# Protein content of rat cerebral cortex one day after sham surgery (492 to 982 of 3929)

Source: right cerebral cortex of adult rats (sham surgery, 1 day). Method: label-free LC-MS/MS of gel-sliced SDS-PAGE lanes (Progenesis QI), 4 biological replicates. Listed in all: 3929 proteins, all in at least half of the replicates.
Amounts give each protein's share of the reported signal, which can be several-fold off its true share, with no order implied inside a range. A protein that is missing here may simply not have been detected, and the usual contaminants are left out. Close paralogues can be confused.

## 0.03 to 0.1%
A0A096MJL2; A0A0G2JYY8; A0A0G2K1L8; A0A0G2K398; A0A0G2KA82; A0A0H2UHM5; Nucleophosmin (AABR07055527.1); AP2-associated protein kinase 1 (Aak1); 4-aminobutyrate aminotransferase, mitochondrial (Abat); Acetyl-CoA acetyltransferase, mitochondrial (Acat1); ATP-citrate synthase (Acly); Cytosolic acyl coenzyme A thioester hydrolase (Acot7); Actin-related protein 3 (Actr3); Acylphosphatase (Acyp1); Beta-adducin (Add2).
Albumin (Alb); Annexin A2 (Anxa2); Annexin A6 (Anxa6); AP complex subunit beta (Ap1b1); DNA repair nuclease/redox regulator APEX1 (Apex1); Adenine phosphoribosyltransferase (Aprt); ADP-ribosylation factor 6 (Arf6); ADP-ribosylation factor-like protein 3 (Arl3); Acid ceramidase (Asah1); Isoaspartyl peptidase/L-asparaginase (Asrgl1); Plasma membrane calcium-transporting ATPase 3 (Atp2b3); V-type proton ATPase subunit H (Atp6v1h); Phospholipid-transporting ATPase IC (Atp8b1); Methylglutaconyl-CoA hydratase, mitochondrial (Auh); B2RZD1.
D-beta-hydroxybutyrate dehydrogenase, mitochondrial (Bdh1); Calretinin (Calb2); Calreticulin (Calr); Adenylyl cyclase-associated protein 1 (Cap1); Adenylyl cyclase-associated protein 2 (Cap2); Calpain, small subunit 1 (Capns1); T-complex protein 1 subunit beta (Cct2); T-complex protein 1 subunit delta (Cct4); T-complex protein 1 subunit theta (Cct8); Phosphatidate cytidylyltransferase 2 (Cds2); Coiled-coil-helix-coiled-coil-helix domain containing 3 (Chchd3); MICOS complex subunit Mic25 (Chchd6); Chloride intracellular channel protein 4 (Clic4/Clic2); Clusterin (Clu); Contactin-associated protein 1 (Cntnap1).
Coronin-1A (Coro1a); Cathepsin B (Ctsb); Cytoplasmic FMR1-interacting protein (Cyfip1); Cytoplasmic FMR1-interacting protein (Cyfip2); D3ZJS3; D3ZUW0; D4ABS5; Serine/threonine-protein kinase DCLK1 (Dclk1); Dynactin 3-like 1 (Dctn3); Disks large homolog 4 (Dlg4); Dihydrolipoyllysine-residue succinyltransferase component of 2-oxoglutarate dehydrogenase complex, mitochondrial (Dlst); Dmx-like 2 (Dmxl2); Auxilin (Dnajc6); A-type potassium channel modulatory protein DPP6 (Dpp6); Dihydropyrimidinase-like 4 (Dpysl4).
Dihydropyrimidinase-related protein 5 (Dpysl5); Elongation factor 1-beta (Eef1b2); Elongin-B (Elob); Enhancer of rudimentary homolog (Erh); Endoplasmic reticulum resident protein 29 (Erp29); S-formylglutathione hydrolase (Esd); Electron transfer flavoprotein subunit alpha, mitochondrial (Etfa); Electron transfer flavoprotein subunit beta (Etfb); F1LLX6; FAHD2_RAT; Fatty acid synthase (Fasn); Fumarate hydratase, mitochondrial (Fh); Ferritin (Fth1); Lactoylglutathione lyase (Glo1); Glyoxalase domain-containing protein 4 (Glod4).
Guanine nucleotide-binding protein G(z) subunit alpha (Gnaz); Glycerol-3-phosphate dehydrogenase [NAD(+)] (Gpd1l); G protein-coupled receptor 158 (Gpr158); Growth factor receptor-bound protein 2 (Grb2); Glutathione S-transferase Mu 1 (Gstm1); Glutathione S-transferase Mu 5 (Gstm5); Glutathione S-transferase omega-1 (Gsto1); Histone H1.4 (H1-4); Histone H2A (H2az1); H1.3 linker histone, cluster member (H4f3); Globin b1 (Hbe1); Heme-binding protein 1 (Hebp1); 3-hydroxyisobutyrate dehydrogenase, mitochondrial (Hibadh); Histone H2B (Hist3h2ba); Heterogeneous nuclear ribonucleoprotein A3 (Hnrnpa3).
Heterogeneous nuclear ribonucleoprotein D0 (Hnrnpd); Heat shock protein 90 beta family member 1 (Hsp90b1); Heat shock 70 kDa protein 4L (Hspa4l); Protein IMPACT (Impact); Inosine triphosphate pyrophosphatase (Itpa); Glutathione S-transferase LANCL1 (Lancl1); Mitochondrial proton/calcium exchanger protein (Letm1); Galectin (Lgalsl); Protein lin-7 homolog (Lin7a); Protein lin-7 homolog C (Lin7c); Small ribosomal subunit protein eS1 (LOC100365839); Latexin (Lxn); M0R416; M0RCL5; Microtubule-associated protein (Map4).
Mitogen-activated protein kinase 1 (Mapk1); Microtubule-associated protein RP/EB family member 1 (Mapre1); Microtubule-associated protein tau (Mapt); Malignant T-cell-amplified sequence (Mcts1); Monoglyceride lipase (Mgll); NADH-ubiquinone oxidoreductase chain 5 (Mt-nd5); Nck-associated protein 1 (Nckap1); Nucleolin (Ncl); Neuronal calcium sensor 1 (Ncs1); NADH dehydrogenase [ubiquinone] iron-sulfur protein 2, mitochondrial (Ndufs2); Aminopeptidase (Npepps); Neuronal pentraxin receptor (Nptxr); Neuronal cell adhesion molecule (Nrcam); Nuclear transport factor 2 (Nutf2); Guanine nucleotide-binding protein subunit gamma (O35357).
OCIA domain containing 2 (Ociad2); Oxidation resistance protein 1 (Oxr1); ES1 protein homolog, mitochondrial (P56571); Platelet-activating factor acetylhydrolase IB subunit alpha2 (Pafah1b2); Serine/threonine-protein kinase PAK 1 (Pak1); Protein-L-isoaspartate(D-aspartate) O-methyltransferase (Pcmt1); Programmed cell death protein 6 (Pdcd6); Phosphodiesterase (Pde2a); Membrane-associated progesterone receptor component 1 (Pgrmc1); Membrane-associated progesterone receptor component 2 (Pgrmc2); Gai-interacting protein (Phf24); 1-phosphatidylinositol 4,5-bisphosphate phosphodiesterase beta-1 (Plcb1); Phospholipid phosphatase 3 (Plpp3); Peptidyl-prolyl cis-trans isomerase D (Ppid); Protein phosphatase 1 regulatory subunit 1B (Ppp1r1b).
Serine/threonine-protein phosphatase 2A catalytic subunit beta isoform (Ppp2cb); cAMP-dependent protein kinase type II-beta regulatory subunit (Prkar2b); Ribose-phosphate pyrophosphokinase 1 (Prps1); Proteasome subunit alpha type-3 (Psma3); Proteasome subunit alpha type-4 (Psma4); Proteasome subunit alpha type-5 (Psma5); Proteasome subunit alpha type-6 (Psma6); Proteasome subunit beta type-1 (Psmb1); Proteasome subunit beta type-5 (Psmb5); Proteasome subunit beta (Psmb6l1); Parathymosin (Ptms); Q5PQZ9; Q5XIG9; Ras-related protein Rab-18 (Rab18); Rab2b protein (Rab2b).
Ras-related protein Rab-3C (Rab3c); small monomeric GTPase (Rab8b); Small ribosomal subunit protein RACK1 (Rack1); RAN binding protein 1 (Ranbp1); Ras-related protein Rap-1A (Rap1a); Rap1 GTPase-GDP dissociation stimulator 1 (Rap1gds1); GTP-binding protein Rheb (Rheb); Protein rogdi homolog (Rogdi); Rabphilin-3A (Rph3a); Large ribosomal subunit protein uL11 (Rpl12); Large ribosomal subunit protein uL13 (Rpl13a); Large ribosomal subunit protein eL22 (Rpl22); Large ribosomal subunit protein uL23 (Rpl23al1); Large ribosomal subunit protein eL24 (Rpl24); Large ribosomal subunit protein uL24 (Rpl26).
Large ribosomal subunit protein eL28 (Rpl28); Large ribosomal subunit protein eL34 (Rpl34); Large ribosomal subunit protein uL2 (Rpl8l1); Small ribosomal subunit protein uS17 (Rps11); Small ribosomal subunit protein uS5 (Rps2-ps42); 40S ribosomal protein S25 (Rps25l2); Small ribosomal subunit protein eS27-like (Rps27l); 40S ribosomal protein S4 (Rps4x); Small ribosomal subunit protein uS7 (Rps5); 40S ribosomal protein S6 (Rps6); 40S ribosomal protein S8 (Rps8); RAS related 2 (Rras2); Reticulon-3 (Rtn3); small monomeric GTPase (Sar1a); Secretory carrier-associated membrane protein (Scamp1).
Secernin-1 (Scrn1); Succinate dehydrogenase cytochrome b560 subunit, mitochondrial (Sdhc); Septin (Septin11); Sideroflexin-5 (Sfxn5); Small glutamine-rich tetratricopeptide repeat-containing protein alpha (Sgta); Electrogenic sodium bicarbonate cotransporter 1 (Slc4a4); Sodium- and chloride-dependent GABA transporter 1 (Slc6a1); Small nuclear ribonucleoprotein E (Snrpe); SRC kinase signaling inhibitor 1 (Srcin1); Stress-induced-phosphoprotein 1 (Stip1); Activated RNA polymerase II transcriptional coactivator p15 (Sub1); Synaptic Ras GTPase activating protein 1 (Syngap1); Transgelin-2 (Tagln2); Tubulin-folding cofactor B (Tbcb); Acyl-coenzyme A thioesterase THEM4 (Them4).
Mitochondrial import inner membrane translocase subunit Tim9 (Timm9); Mitochondrial import receptor subunit TOM20 homolog (Tomm20); Mitochondrial import receptor subunit TOM70 (Tomm70); Tubulin alpha chain (Tubal3); Elongation factor Tu, mitochondrial (Tufm); Thioredoxin-like 1 (Txnl1); Cytochrome b-c1 complex subunit 6, mitochondrial (Uqcrh); Vesicle-associated membrane protein-associated protein B (Vapb); Vacuolar protein sorting-associated protein 29 (Vps29); Vacuolar protein sorting-associated protein 35 (Vps35); Vesicle trafficking 1 (Vta1); WD repeat-containing protein 1 (Wdr1).

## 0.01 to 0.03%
A0A0A0MP77; A0A0A0MXY9; A0A0G2JT00; A0A0G2JUX5; A0A0G2JY70; A0A0G2K099; A0A0G2K613; A0A140TAA1; A0A1W2Q605; Alanine--tRNA ligase, cytoplasmic (Aars1); Active breakpoint cluster region-related protein (Abr); Acyl-CoA thioesterase 13 (Acot13); Low molecular weight phosphotyrosine protein phosphatase (Acp1); Long-chain-fatty-acid--CoA ligase ACSBG2 (Acsbg2); Long-chain-fatty-acid--CoA ligase (Acsl6); Actinin alpha 2 (Actn2); Actinin alpha 4 (Actn4).
ADAM metallopeptidase domain 22 (Adam22); Alcohol dehydrogenase class-3 (Adh5/Adh7); Adenosylhomocysteinase (Ahcy); Adenosylhomocysteinase-like 1 (Ahcyl1); AHNAK nucleoprotein (Ahnak); Adenylate kinase 4, mitochondrial (Ak4); A-kinase anchor protein 5 (Akap5); CD166 antigen (Alcam); Succinate-semialdehyde dehydrogenase, mitochondrial (Aldh5a1); Methylmalonate-semialdehyde/malonate-semialdehyde dehydrogenase [acylating], mitochondrial (Aldh6a1); Ankyrin-3 (Ank3); Acidic leucine-rich nuclear phosphoprotein 32 family member A (Anp32a); AP-3 complex subunit beta (Ap3b1); AP-3 complex subunit delta-1 (Ap3d1); AP complex subunit sigma (Ap3s1); Adaptor protein, phosphotyrosine interacting with PH domain and leucine zipper 1 (Appl1); ADP-ribosylation factor-like protein 2 (Arl2).
PRA1 family protein (Arl6ip5); ADP-ribosylation factor like GTPase 8A (Arl8a); Actin-related protein 2/3 complex subunit 5 (Arpc5); Bifunctional purine biosynthesis protein ATIC (Atic); Sodium/potassium-transporting ATPase subunit beta-3 (Atp1b3); V-type proton ATPase 16 kDa proteolipid subunit c (Atp6v0c); B0BMX3; B0BN65; B2RZA9; B5DF65; B5DFI3; Barrier-to-autointegration factor (Banf1); Brain acid soluble protein 1 (Basp1); Basigin (Bsg); C0JPT7; Calcium binding protein 39 (Cab39); Voltage-dependent calcium channel subunit alpha-2/delta-1 (Cacna2d1).
Calcyclin-binding protein (Cacybp); Cell adhesion molecule 3 (Cadm3); Cell adhesion molecule 4 (Cadm4); Calcium/calmodulin-dependent protein kinase type II subunit delta (Camk2d); Calcium/calmodulin-dependent protein kinase type II subunit gamma (Camk2g); F-actin-capping protein subunit alpha-1 (Capza1); T-complex protein 1 subunit gamma (Cct3); T-complex protein 1 subunit epsilon (Cct5); T-complex protein 1 subunit zeta (Cct6a); T-complex protein 1 subunit eta (Cct7); CD59 glycoprotein (Cd59); Cyclin-dependent kinase 5 (Cdk5); CDGSH iron sulfur domain 2 (Cisd2); Cytosolic non-specific dipeptidase (Cndp2); Calponin-3 (Cnn3); Collagen alpha-1(I) chain (Col1a1); COP9 signalosome complex subunit 5 (Cops5).
COP9 signalosome complex subunit 8 (Cops8); Cytochrome c oxidase subunit 7A2, mitochondrial (Cox7a2); Cytochrome c oxidase subunit 7C, mitochondrial (Cox7c); Cysteine-rich protein 2 (Crip2); Adapter molecule crk (Crk); C-terminal-binding protein 2 (Ctbp2); Catenin alpha-2 (Ctnna2); Catenin beta 1 (Ctnnb1); Cytochrome b5 (Cyb5a); Cytochrome b5 type B (Cyb5b); NADH-cytochrome b5 reductase 3 (Cyb5r3); D3ZNQ6; D3ZP47; D4A4F9; Dolichyl-diphosphooligosaccharide--protein glycosyltransferase subunit DAD1 (Dad1); Drebrin-like protein (Dbnl); Dynactin subunit 5 (Dctn5).
Putative hydrolase DDAH2 (Ddah2); RNA helicase (Dhx9); DIRAS family GTPase 1 (Diras1); Disks large homolog 1 (Dlg1); Discs large MAGUK scaffold protein 2 (Dlg2); Dipeptidyl peptidase 3 (Dpp3); Desmoplakin (Dsp); Dystonin (Dst); D-aminoacyl-tRNA deacylase (Dtd1); Dynein light chain roadblock-type 1 (Dynlrb1); Enoyl-CoA delta isomerase 1, mitochondrial (Eci1); EH domain-containing protein 3 (Ehd3); RNA helicase (Eif4a2); Eukaryotic translation initiation factor 4E (Eif4e); Eukaryotic translation initiation factor 5A-1 (Eif5a); EARP and GARP complex-interacting protein 1 (Eipr1); ELAV-like protein 1 (Elavl1).
Elongin-C (Eloc); Erythrocyte membrane protein band 4.1-like 3 (Epb41l3); Mammalian ependymin-related protein 1 (Epdr1); ERC protein 2 (Erc2); RNA-binding protein EWS (Ewsr1); F1LQS3; F213A_RAT; peptidylprolyl isomerase (Fkbp3); Fascin (Fscn1); FXYD domain-containing ion transport regulator 7 (Fxyd7); G3V964; Glutamate decarboxylase 2 (Gad2); Ganglioside-induced differentiation-associated protein 1 (Gdap1); Rab GDP dissociation inhibitor beta (Gdi2); Glycolipid transfer protein (GLTP); Guanine nucleotide-binding protein G(q) subunit alpha (Gnaq); Guanine nucleotide-binding protein subunit beta-4 (Gnb4).
Metabotropic glutamate receptor 3 (Grm3); Gelsolin (Gsn); Histone H1.0 (H1-0); Trifunctional enzyme subunit alpha, mitochondrial (Hadha); Hyaluronan and proteoglycan link protein 1 (Hapln1); Hepatic and glial cell adhesion molecule (Hepacam); Histidine triad nucleotide binding protein 2 (Hint2); Heme oxygenase 2 (Hmox2); Heterogeneous nuclear ribonucleoprotein A0 (Hnrnpa0); Heterogeneous nuclear ribonucleoproteins C1/C2-like (Hnrnpc); Heterogeneous nuclear ribonucleoprotein H2 (Hnrnph2); Heterogeneous nuclear ribonucleoprotein L (Hnrnpl); Very-long-chain 3-oxoacyl-CoA reductase (Hsd17b12); Hypoxia up-regulated protein 1 (Hyou1); I6L9G6; Isoleucine--tRNA ligase, mitochondrial (Iars2); Intercellular adhesion molecule 5 (Icam5).
Importin 5 (Ipo5); Inter-alpha-trypsin inhibitor heavy chain H3 (Itih3); Voltage-gated potassium channel subunit beta-1 (Kcnab1); Kinesin-like protein KIF2B (Kif2b); Importin subunit beta-1 (Kpnb1); Late endosomal/lysosomal adaptor, MAPK and MTOR activator 2 (Lamtor2); Cytosol aminopeptidase (Lap3); Leucine-rich glioma-inactivated protein 1 (Lgi1); Large ribosomal subunit protein uL15 (LOC108351703); 60S ribosomal protein L7a (LOC134486107); Lon protease homolog, mitochondrial (Lonp1); Prolow-density lipoprotein receptor-related protein 1 (Lrp1); U6 snRNA-associated Sm-like protein LSm3 (Lsm3); M0R3V4; M0R4B6; M0R776; Core histone macro-H2A (Macroh2a1).
MAP kinase-activating death domain protein (Madd); Myelin-associated glycoprotein (Mag); Dual specificity mitogen-activated protein kinase kinase 2 (Map2k2); Mitochondrial pyruvate carrier 2 (Mpc2); Mitochondrial amidoxime reducing component 2 (Mtarc2); Mitochondrial carrier homolog 1 (Mtch1); Myeloid-associated differentiation marker (Myadm); Myosin-9 (Myh9); Nascent polypeptide associated complex subunit alpha (Naca); NAD(P)H-hydrate epimerase (Naxe); Neural cell adhesion molecule 2 (Ncam2); NADH-ubiquinone oxidoreductase chain 1 (ND1); NADH dehydrogenase [ubiquinone] 1 alpha subcomplex subunit 10, mitochondrial (Ndufa10); NADH dehydrogenase [ubiquinone] 1 alpha subcomplex subunit 8 (Ndufa8); NADH dehydrogenase [ubiquinone] flavoprotein 1, mitochondrial (Ndufv1); Neuronal growth regulator 1 (Negr1); NLTP_RAT.
NAD(P) transhydrogenase, mitochondrial (Nnt); GTPase NRas (Nras); Neuritin 1 (Nrn1); OCIA domain-containing protein 1 (Ociad1); Dynamin-like GTPase OPA1, mitochondrial (Opa1); Opalin (Opalin); Overexpressed in colon carcinoma 1 protein homolog (P0CD96); Protein disulfide-isomerase (P4hb); Proliferation-associated protein 2G4 (Pa2g4); Polyadenylate-binding protein 1 (Pabpc1); Phosphofurin acidic cluster sorting protein 1 (Pacs1); Platelet-activating factor acetylhydrolase IB subunit alpha (Pafah1b1); Pyruvate carboxylase, mitochondrial (Pc); Calmodulin regulator protein PCP4 (Pcp4); Proprotein convertase subtilisin/kexin type 1 inhibitor (Pcsk1n); Prefoldin subunit 5 (Pfdn5); ATP-dependent 6-phosphofructokinase, liver type (Pfkl).
Serine/threonine-protein phosphatase PGAM5, mitochondrial (Pgam5); 6-phosphogluconolactonase (Pgls); Phosphoglucomutase-1 (Pgm1); Phosphatidylinositol 4-phosphate 5-kinase type-1 gamma (Pip5k1c); cAMP-dependent protein kinase inhibitor alpha (Pkia); Plasminogen receptor (KT) (Plgrkt); inorganic diphosphatase (Ppa1); Serine/threonine-protein phosphatase PP1-gamma catalytic subunit (Ppp1cc); Protein phosphatase 1 regulatory subunit 14A (Ppp1r14a); Serine/threonine-protein phosphatase 2B catalytic subunit beta isoform (Ppp3cb); cAMP-dependent protein kinase catalytic subunit beta (Prkacb); Protein kinase C beta type (Prkcb); Protein kinase C gamma type (Prkcg); Ribose-phosphate pyrophosphokinase 2 (Prps2); Phosphoserine aminotransferase (Psat1); Proteasome subunit alpha type-1 (Psma1); Proteasome subunit alpha type-2 (Psma2).
Proteasome subunit beta type-2 (Psmb2); Proteasome subunit beta type-3 (Psmb3); 26S proteasome non-ATPase regulatory subunit 1 (Psmd1); Small ribosomal subunit protein mS39 (Ptcd3); Prostaglandin-H2 D-isomerase (Ptgds); Serine/threonine-protein phosphatase 2A activator (Ptpa); Tyrosine-protein phosphatase non-receptor type 11 (Ptpn11); Q6IRF8; Ras-related protein Rab-3B (Rab3b); Ras-related protein Rab-4A (Rab4a); E3 ubiquitin-protein ligase RBX1 (Rbx1); Receptor expression-enhancing protein (Reep1); Ras homolog gene family, member C (Rhoc); Aminopeptidase B (Rnpep); Rho-associated protein kinase 2 (Rock2); Reactive oxygen species modulator 1 (Romo1); Large ribosomal subunit protein uL16 (Rpl10).
Large ribosomal subunit protein uL1 (Rpl10a); Large ribosomal subunit protein eL19 (Rpl19); Large ribosomal subunit protein uL14 (Rpl23); Large ribosomal subunit protein eL33 (Rpl35al5); Large ribosomal subunit protein eL38 (Rpl38l1); Large ribosomal subunit protein uL18 (Rpl5); Large ribosomal subunit protein uL30 (Rpl7); Small ribosomal subunit protein eS12 (Rps12); Small ribosomal subunit protein uS15 (Rps13l1); Small ribosomal subunit protein uS19 (Rps15); Small ribosomal subunit protein uS8 (Rps15a-ps9); 40S ribosomal protein S24 (Rps24); Small ribosomal subunit protein uS4 (Rps9); Small ribosomal subunit protein uS2 (Rpsa); Reticulon-1 (Rtn1); Vesicle-trafficking protein SEC22b (Sec22b); Protein transport protein SEC23 (Sec23a).
Protein transport protein Sec31A (Sec31a); Septin-2 (Septin2); Neuronal-specific septin-3 (Septin3); Septin (Septin6); Septin-8 (Septin8); SH3-containing GRB2-like protein 3-interacting protein 1 (Sgip1); Small glutamine-rich tetratricopeptide repeat-containing protein beta (Sgtb); SH3 domain-binding glutamic acid-rich-like protein (Sh3bgrl); SH3 domain-binding glutamic acid-rich-like protein (Sh3bgrl2); SH3 and multiple ankyrin repeat domains 2 (Shank2); NAD-dependent protein deacylase sirtuin-5, mitochondrial (Sirt5); Tricarboxylate transport protein, mitochondrial (Slc25a1); Sodium- and chloride-dependent GABA transporter 3 (Slc6a11); Sodium-dependent neutral amino acid transporter SLC6A17 (Slc6a17); Large neutral amino acids transporter small subunit 1 (Slc7a5); Slc8a1 protein (Slc8a1); Small nuclear ribonucleoprotein Sm D2 (Snrpd2).
Small nuclear ribonucleoprotein F (Snrpf); LOC684097 protein (Snx3); Spectrin beta chain (Sptb); Serine/arginine-rich splicing factor 1 (Srsf1); Serine/arginine-rich splicing factor 2 (Srsf2); Syntaxin-12 (Stx12); Small VCP/p97-interacting protein (Svip); Synaptopodin (Synpo); T-complex protein 1 subunit alpha (Tcp1); Mitochondrial import inner membrane translocase subunit Tim8 B (Timm8b); Talin 1 (Tln1); TM35A_RAT; Transmembrane emp24 domain-containing protein 10 (Tmed10); Transmembrane protein 11 (Tmem11); Transmembrane protein 14C (Tmem14c); Thymosin beta-4 (Tmsb4x); Toll-interacting protein (Tollip).
Target of myb1 like 2 membrane trafficking protein (Tom1l2); Tubulin polymerization-promoting protein family member 3 (Tppp3); Trafficking protein particle complex subunit 3 (Trappc3); Tripartite motif-containing protein 2 (Trim2); Thioredoxin domain-containing protein 17 (Txndc17); Ubiquitin-conjugating enzyme E2D 2 (Ube2d3); Ubiquitin-conjugating enzyme E2O (Ube2o); Ubiquitin conjugating enzyme E2 V1 (Ube2v1); ubiquitinyl hydrolase 1 (Usp9x); Vesicle-associated membrane protein 3 (Vamp3); WD repeat-containing protein 7 (Wdr7); Tyrosyl-tRNA synthetase 1 (Yars1).